Proteins in the 60S sucrose-gradient fraction from human clear cell renal cell carcinoma cells [1-301 of 2109]

Lysates of human clear cell renal cell carcinoma cells carrying a control shRNA were separated on a sucrose gradient, and the fraction where large (60S) ribosomal subunits sediment was analysed by mass spectrometry. These are the control cells for a knockdown of NOP2, a nucleolar methyltransferase of 28S rRNA that supports 60S subunit biogenesis.

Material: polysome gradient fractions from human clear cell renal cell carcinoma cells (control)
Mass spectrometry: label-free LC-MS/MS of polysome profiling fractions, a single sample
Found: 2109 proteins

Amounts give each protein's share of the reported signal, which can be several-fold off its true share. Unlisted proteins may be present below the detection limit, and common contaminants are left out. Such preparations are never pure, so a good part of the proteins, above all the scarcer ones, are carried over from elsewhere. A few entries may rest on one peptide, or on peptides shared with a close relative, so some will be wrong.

NCL: 30000 ppm, annotated in: nucleus and nucleolus; RPL3: 17000 ppm, annotated in: nucleus and nucleolus; LRPPRC: 17000 ppm, annotated in: mitochondrion and nucleus; NPM1: 17000 ppm, annotated in: nucleus and nucleolus; PHB2: 17000 ppm, annotated in: mitochondrion and cytoplasm; PRKDC: 16000 ppm, annotated in: nucleus and nucleolus; RPS3A: 15000 ppm, annotated in: cytoplasm and nucleus; RPS3: 14000 ppm, annotated in: cytoplasm and nucleus; CLTC: 14000 ppm, annotated in: cytoplasmic vesicle membrane and membrane; RPL6: 13000 ppm, annotated in: cytoplasm and cytosol.
RPS4X: 13000 ppm, annotated in: cytoplasm and nucleus; RPL8: 12000 ppm, annotated in: cytoplasm; RPL13: 12000 ppm, annotated in: cytoplasm; RPL4: 12000 ppm, annotated in: cytoplasm; RPL7A: 12000 ppm, annotated in: cytoplasm; RPS2: 11000 ppm, annotated in: cytoplasm and nucleus; RPL28: 11000 ppm, annotated in: cytoplasm; PA2G4: 10000 ppm, annotated in: cytoplasm and nucleus; PHB1: 10000 ppm, annotated in: mitochondrion and nucleus; RPL5: 9700 ppm, annotated in: cytoplasm and nucleus.
LARP4B: 9500 ppm, annotated in: cytoplasm and cytosol; RPS9: 9300 ppm, annotated in: cytoplasm and nucleus; RPL7: 9300 ppm, annotated in: cytoplasm; RPS11: 8900 ppm, annotated in: cytoplasm and nucleus; RPL26: 8800 ppm, annotated in: cytoplasm; RPS19: 8600 ppm, annotated in: cytoplasm and nucleus; RPS18: 7900 ppm, annotated in: cytoplasm; RPL32: 7600 ppm, annotated in: cytoplasm; RPL17: 7500 ppm, annotated in: cytoplasm; EIF3A: 7500 ppm, annotated in: cytoplasm.
RACK1: 7400 ppm, annotated in: cell membrane and cytoplasm; RPL19: 7400 ppm, annotated in: cytoplasm; RPLP0: 7300 ppm, annotated in: nucleus and cytoplasm; RPL13A: 7200 ppm, annotated in: cytoplasm; RPL15: 7000 ppm, annotated in: cytoplasm; RPL10: 6800 ppm, annotated in: cytoplasm; RPS7: 6600 ppm, annotated in: cytoplasm and cytoskeleton; RPL23A: 6600 ppm, annotated in: cytoplasm and nucleus; RPL34: 6500 ppm, annotated in: cytoplasm and cytosol; RPL18: 6100 ppm, annotated in: cytoplasm and cytosol.
RPL10A: 6000 ppm, annotated in: cytoplasm; RPS6: 6000 ppm, annotated in: cytoplasm and nucleus; RPL18A: 6000 ppm, annotated in: cytoplasm; RPL27: 5900 ppm, annotated in: cytoplasm and cytosol; RPS8: 5900 ppm, annotated in: cytoplasm and membrane; RPS16: 5900 ppm, annotated in: cytoplasm and nucleus; RPL31: 5800 ppm, annotated in: cytoplasm; RPS5: 5700 ppm, annotated in: cytoplasm and nucleus; RPL35A: 5700 ppm, annotated in: cytoplasm; SERBP1: 5500 ppm, annotated in: cytoplasm and nucleus.
EEF1A1: 5500 ppm, annotated in: cytoplasm and nucleus; RPL21: 5500 ppm, annotated in: cytoplasm and cytosol; SHROOM3: 5400 ppm, annotated in: cell junction and adherens junction; DYNC1H1: 5400 ppm, annotated in: cytoplasm and cytoskeleton; TUBA1C: 5400 ppm, annotated in: cytoplasm and cytoskeleton; PLEC: 5200 ppm, annotated in: cytoplasm and cytoskeleton; HSPA8: 5200 ppm, annotated in: cytoplasm and melanosome; RPL12: 5200 ppm, annotated in: cytoplasm; RPL30: 5100 ppm, annotated in: cytoplasm; KRT19: 5100 ppm.
RPS13: 5000 ppm, annotated in: cytoplasm and nucleus; RPL11: 5000 ppm, annotated in: nucleus and nucleolus; RPS10: 4900 ppm, annotated in: cytoplasm and nucleus; RPL14: 4900 ppm, annotated in: cytoplasm; RPL37A: 4800 ppm, annotated in: cytoplasm; RPL35: 4700 ppm, annotated in: cytoplasm; SLC25A5: 4600 ppm, annotated in: mitochondrion and membrane; RPL23: 4200 ppm, annotated in: cytoplasm; RPL9: 4200 ppm, annotated in: cytoplasm; TUBB4B: 4100 ppm, annotated in: cytoplasm and cytoskeleton.
RPS23: 3900 ppm, annotated in: cytoplasm and cytosol; RPS14: 3800 ppm, annotated in: cytoplasm and nucleus; RPS12: 3800 ppm, annotated in: cytoplasm and nucleus; HNRNPU: 3700 ppm, annotated in: nucleus and chromosome; RPL24: 3700 ppm, annotated in: cytoplasm; RPSA: 3700 ppm, annotated in: cell membrane and cytoplasm; EEF2: 3600 ppm, annotated in: cytoplasm and nucleus; ATP5F1A: 3500 ppm, annotated in: mitochondrion and cell membrane; MYOF: 3400 ppm, annotated in: cell membrane and nucleus; RPL27A: 3300 ppm, annotated in: cytoplasm.
MVP: 3300 ppm, annotated in: cytoplasm and nucleus; RPL29: 3300 ppm, annotated in: cytoplasm; RPS15A: 3200 ppm, annotated in: cytoplasm and nucleus; LYAR: 3200 ppm, annotated in: nucleus and nucleolus; COPA: 3100 ppm, annotated in: cytoplasm and Golgi; FARSB: 3100 ppm, annotated in: cytoplasm; RPL36A: 3100 ppm, annotated in: cytoplasm; RPS20: 3000 ppm, annotated in: cytoplasm; RPS27A: 3000 ppm, annotated in: cytoplasm and nucleus; HNRNPM: 3000 ppm, annotated in: nucleus and nucleolus.
RPLP2: 2800 ppm; SND1: 2800 ppm, annotated in: cytoplasm and nucleus; RPS27: 2800 ppm, annotated in: cytoplasm and nucleus; RPS25: 2700 ppm, annotated in: cytoplasm; ACTB: 2700 ppm, annotated in: cytoplasm and cytoskeleton; TPP2: 2700 ppm, annotated in: cytoplasm and nucleus; RPS26: 2600 ppm, annotated in: cytoplasm and cytosol; ATAD3A: 2600 ppm, annotated in: mitochondrion; RPS17: 2600 ppm, annotated in: cytoplasm and nucleus; HNRNPL: 2400 ppm, annotated in: nucleus and nucleoplasm.
EIF3C: 2400 ppm, annotated in: cytoplasm; RPS28: 2400 ppm, annotated in: cytoplasm and cytosol; RPL36: 2300 ppm, annotated in: cytoplasm and cytosol; HSPA5: 2300 ppm, annotated in: endoplasmic reticulum and melanosome; ATP5F1B: 2200 ppm, annotated in: mitochondrion; RPL22: 2200 ppm, annotated in: cytoplasm; ERLIN2: 2100 ppm, annotated in: endoplasmic reticulum; DSP: 2100 ppm, annotated in: cell junction and desmosome; HNRNPK: 2100 ppm, annotated in: cytoplasm and nucleus; EPRS1: 2000 ppm, annotated in: cytoplasm and cytosol.
CLTA: 1900 ppm, annotated in: cytoplasmic vesicle membrane and membrane; NEMF: 1800 ppm, annotated in: cytoplasm and cytosol; ANXA2: 1800 ppm, annotated in: secreted and extracellular space; OGDH: 1800 ppm, annotated in: mitochondrion and nucleus; FARSA: 1800 ppm, annotated in: cytoplasm; DYNC1LI2: 1800 ppm, annotated in: cytoplasm and cytoskeleton; ZNF622: 1700 ppm, annotated in: cytoplasm and nucleus; ILF3: 1700 ppm, annotated in: nucleus and nucleolus; RPS21: 1700 ppm, annotated in: cytoplasm and cytosol; RBMX: 1700 ppm, annotated in: nucleus.
CCT2: 1600 ppm, annotated in: cytoplasm; MYO1B: 1600 ppm; RPS29: 1600 ppm, annotated in: cytoplasm and cytosol; RPS15: 1600 ppm, annotated in: cytoplasm; GAPDH: 1600 ppm, annotated in: cytoplasm and cytosol; GCN1: 1600 ppm, annotated in: cytoplasm; SFPQ: 1500 ppm, annotated in: nucleus and cytoplasm; PCM1: 1500 ppm, annotated in: cytoplasm and cytoskeleton; HDLBP: 1500 ppm, annotated in: cytoplasm and nucleus; IARS1: 1500 ppm, annotated in: cytoplasm and cytosol.
PABPC1: 1400 ppm, annotated in: cytoplasm and stress granule; DHX9: 1400 ppm, annotated in: nucleus and nucleoplasm; FLNA: 1400 ppm, annotated in: cytoplasm and cell cortex; EIF3B: 1400 ppm, annotated in: cytoplasm and stress granule; EIF2S3: 1400 ppm, annotated in: cytoplasm and cytosol; EIF3L: 1300 ppm, annotated in: cytoplasm; ITPR3: 1300 ppm, annotated in: endoplasmic reticulum and cytoplasmic vesicle; HSP90AB1: 1300 ppm, annotated in: cytoplasm and melanosome; YBX1: 1300 ppm, annotated in: cytoplasm and nucleus; EIF3E: 1300 ppm, annotated in: cytoplasm and nucleus.
COPB2: 1200 ppm, annotated in: cytoplasm and cytosol; JUP: 1200 ppm, annotated in: cell junction and adherens junction; PSMC1: 1200 ppm, annotated in: cytoplasm and nucleus; GEMIN4: 1200 ppm, annotated in: cytoplasm and nucleus; RPL37: 1200 ppm, annotated in: cytoplasm; NONO: 1200 ppm, annotated in: nucleus and nucleolus; DDX5: 1200 ppm, annotated in: nucleus and nucleolus; SYNCRIP: 1200 ppm, annotated in: cytoplasm and microsome; RPN1: 1200 ppm, annotated in: endoplasmic reticulum and melanosome; DARS1: 1200 ppm, annotated in: cytoplasm and cytosol.
PRPF8: 1100 ppm, annotated in: nucleus; EIF3I: 1100 ppm, annotated in: cytoplasm; IMMT: 1100 ppm, annotated in: mitochondrion; SNRNP200: 1100 ppm, annotated in: nucleus; WDR12: 1100 ppm, annotated in: nucleus and nucleolus; ACAD9: 1100 ppm, annotated in: mitochondrion; RPL38: 1100 ppm, annotated in: cytoplasm; LUC7L2: 1100 ppm, annotated in: nucleus and nucleoplasm; EIF6: 1100 ppm, annotated in: cytoplasm and nucleus; AHNAK: 1000 ppm, annotated in: nucleus.
PKP2: 1000 ppm, annotated in: nucleus and cell junction; CCDC124: 990 ppm, annotated in: cytoplasm and cytoskeleton; QARS1: 970 ppm, annotated in: cytoplasm and cytosol; CAD: 970 ppm, annotated in: cytoplasm and nucleus; EIF3G: 940 ppm, annotated in: cytoplasm and nucleus; UQCRC2: 940 ppm, annotated in: mitochondrion; UBR4: 940 ppm, annotated in: cytoplasm and cytoskeleton; ERLIN1: 940 ppm, annotated in: endoplasmic reticulum; KARS1: 920 ppm, annotated in: cytoplasm and cytosol; MYH9: 920 ppm, annotated in: cytoplasm and cytoskeleton.
RARS1: 910 ppm, annotated in: cytoplasm and cytosol; EIF3H: 910 ppm, annotated in: cytoplasm; SLC25A3: 880 ppm, annotated in: mitochondrion; ENO1: 840 ppm, annotated in: cytoplasm and cell membrane; MYO1C: 840 ppm, annotated in: cytoplasm and nucleus; LSG1: 830 ppm, annotated in: cytoplasm and endoplasmic reticulum; RPL22L1: 820 ppm; EIF3D: 810 ppm, annotated in: cytoplasm; RPS24: 800 ppm, annotated in: cytoplasm and nucleus; NMD3: 790 ppm, annotated in: cytoplasm and nucleus.
TECR: 790 ppm, annotated in: endoplasmic reticulum; ABCD3: 780 ppm, annotated in: peroxisome; UQCRC1: 770 ppm, annotated in: mitochondrion; ALDOA: 740 ppm, annotated in: cytoplasm and myofibril; H1-3: 720 ppm, annotated in: nucleus and chromosome; RPL36AL: 710 ppm, annotated in: cytoplasm; DDX21: 710 ppm, annotated in: nucleus and nucleolus; BAG2: 700 ppm; HSP90AA1: 700 ppm, annotated in: nucleus and cytoplasm; EIF3F: 680 ppm, annotated in: cytoplasm.
PPP6R2: 670 ppm, annotated in: cytoplasm; IMPDH2: 670 ppm, annotated in: cytoplasm and nucleus; INTS6: 670 ppm, annotated in: nucleus and chromosome; ATP5PB: 660 ppm, annotated in: mitochondrion; EIF3J: 650 ppm, annotated in: cytoplasm; CCT4: 650 ppm, annotated in: cytoplasm and melanosome; RNF213: 630 ppm, annotated in: cytoplasm and cytosol; YWHAE: 620 ppm, annotated in: nucleus and cytoplasm; VAPA: 620 ppm, annotated in: endoplasmic reticulum and cell membrane; PSMD3: 620 ppm.
MARS1: 610 ppm, annotated in: cytoplasm and cytosol; ATP2A2: 610 ppm, annotated in: endoplasmic reticulum and sarcoplasmic reticulum membrane; PGAM5: 610 ppm, annotated in: mitochondrion; ALDH18A1: 610 ppm, annotated in: mitochondrion; PRDX1: 600 ppm, annotated in: cytoplasm and melanosome; PNO1: 600 ppm, annotated in: nucleus and nucleolus; MRTO4: 590 ppm, annotated in: nucleus and nucleolus; SRPK1: 590 ppm, annotated in: cytoplasm and nucleus; DLAT: 590 ppm, annotated in: mitochondrion; GTPBP4: 560 ppm, annotated in: nucleus and nucleolus.
LDHA: 550 ppm, annotated in: cytoplasm; MRPS22: 550 ppm, annotated in: mitochondrion; ILF2: 550 ppm, annotated in: nucleus and nucleolus; HNRNPC: 540 ppm, annotated in: nucleus; RPL39: 530 ppm, annotated in: cytoplasm; NDUFS1: 530 ppm, annotated in: mitochondrion; PSMD1: 530 ppm; PKM: 520 ppm, annotated in: cytoplasm and nucleus; RUVBL2: 510 ppm, annotated in: nucleus and nucleoplasm; MRPL37: 510 ppm, annotated in: mitochondrion.
CLTB: 500 ppm, annotated in: cytoplasmic vesicle membrane and membrane; PSMD2: 500 ppm; PSMC5: 490 ppm, annotated in: cytoplasm and nucleus; MRPS9: 490 ppm, annotated in: mitochondrion; THOC6: 480 ppm, annotated in: nucleus; MRPS27: 480 ppm, annotated in: cytoplasm and mitochondrion; MRPS5: 480 ppm, annotated in: mitochondrion; FAU: 480 ppm, annotated in: cytoplasm and nucleus; TSR1: 470 ppm, annotated in: nucleus and nucleolus; AIMP1: 470 ppm, annotated in: nucleus and cytoplasm.
TCP1: 470 ppm, annotated in: cytoplasm and cytosol; UBR5: 460 ppm, annotated in: nucleus and cytoplasm; PRPF6: 460 ppm, annotated in: nucleus and nucleoplasm; SEC61A1: 460 ppm, annotated in: endoplasmic reticulum; ATP5PO: 450 ppm, annotated in: mitochondrion; DNAJA1: 450 ppm, annotated in: membrane and cytoplasm; RPN2: 450 ppm, annotated in: endoplasmic reticulum; PRKRA: 450 ppm, annotated in: cytoplasm and perinuclear region; MRPS26: 440 ppm, annotated in: mitochondrion; MRPL46: 440 ppm, annotated in: mitochondrion.
ZC3H15: 440 ppm, annotated in: cytoplasm and nucleus; PABPC4: 430 ppm, annotated in: cytoplasm; ATP5F1C: 420 ppm, annotated in: mitochondrion; U2AF2: 420 ppm, annotated in: nucleus; PSMC2: 420 ppm, annotated in: cytoplasm; FASN: 420 ppm, annotated in: cytoplasm and melanosome; CCT8: 420 ppm, annotated in: cytoplasm and cytoskeleton; STOML2: 410 ppm, annotated in: cell membrane and mitochondrion; HSPD1: 410 ppm, annotated in: mitochondrion; CAND1: 410 ppm, annotated in: cytoplasm and nucleus.
LARP1: 400 ppm, annotated in: cytoplasm and cytoplasmic granule; EFTUD2: 400 ppm, annotated in: nucleus; MRPS15: 400 ppm, annotated in: mitochondrion; IQGAP1: 400 ppm, annotated in: cell membrane and nucleus; EIF4G2: 400 ppm; FLNB: 390 ppm, annotated in: cytoplasm and cell cortex; CSNK2A1: 390 ppm, annotated in: nucleus; ITPRID2: 390 ppm, annotated in: cytoplasm; MRPL9: 380 ppm, annotated in: mitochondrion; HNRNPR: 380 ppm, annotated in: nucleus and microsome.
VDAC1: 370 ppm, annotated in: mitochondrion and cell membrane; SLC25A10: 370 ppm, annotated in: mitochondrion; MRPL11: 370 ppm, annotated in: mitochondrion; ARG1: 370 ppm, annotated in: cytoplasm and cytoplasmic granule; HSPA1B: 370 ppm, annotated in: cytoplasm and cytoskeleton; COPB1: 370 ppm, annotated in: cytoplasm and Golgi; VCP: 370 ppm, annotated in: cytoplasm and cytosol; SRSF6: 370 ppm, annotated in: nucleus; DHCR7: 360 ppm, annotated in: endoplasmic reticulum; SFN: 360 ppm, annotated in: cytoplasm and nucleus.
CCT3: 360 ppm, annotated in: cytoplasm; SEC16A: 360 ppm, annotated in: endoplasmic reticulum and Golgi; MRPL47: 350 ppm, annotated in: mitochondrion; ST13: 350 ppm, annotated in: cytoplasm; CHCHD3: 350 ppm, annotated in: mitochondrion and cytoplasm; H4C1: 350 ppm, annotated in: nucleus and chromosome; SNRPD2: 350 ppm, annotated in: cytoplasm and cytosol; MTDH: 350 ppm, annotated in: endoplasmic reticulum and nucleus; DNAJA2: 350 ppm, annotated in: membrane; RAN: 350 ppm, annotated in: nucleus and cytoplasm.
YWHAZ: 350 ppm, annotated in: cytoplasm and melanosome; P4HB: 350 ppm, annotated in: endoplasmic reticulum and melanosome; NDUFA9: 350 ppm, annotated in: mitochondrion; MRPL3: 350 ppm, annotated in: mitochondrion; XPO1: 340 ppm, annotated in: cytoplasm and nucleus; MRPS2: 340 ppm, annotated in: mitochondrion; RUVBL1: 340 ppm, annotated in: nucleus and nucleoplasm; PSMC4: 340 ppm, annotated in: cytoplasm and nucleus; PKP3: 340 ppm, annotated in: nucleus and cell junction; RTRAF: 330 ppm, annotated in: nucleus and cytoplasm.
PRPF19: 330 ppm, annotated in: nucleus and nucleoplasm; EIF4A1: 330 ppm, annotated in: cytoplasm and perinuclear region; NF1: 320 ppm, annotated in: nucleus and nucleolus; TUBG1: 320 ppm, annotated in: cytoplasm and cytoskeleton; CCT6A: 320 ppm, annotated in: cytoplasm; ANAPC7: 320 ppm, annotated in: cytoplasm and cytoskeleton; COPG1: 320 ppm, annotated in: cytoplasm and Golgi; MRPS18A: 320 ppm, annotated in: mitochondrion; MTHFD1: 320 ppm, annotated in: cytoplasm; CSNK2B: 320 ppm, annotated in: nucleus.
FAM120A: 320 ppm, annotated in: cytoplasm and cell membrane.

Large-subunit ribosomal proteins dominate, together with the 60S-associated factors PA2G4 and LSG1, a GTPase that acts in late cytoplasmic maturation of the large subunit. Small-subunit proteins are also prominent, so the fraction overlaps with neighbouring parts of the gradient, and nucleolar proteins such as nucleolin and nucleophosmin co-sediment.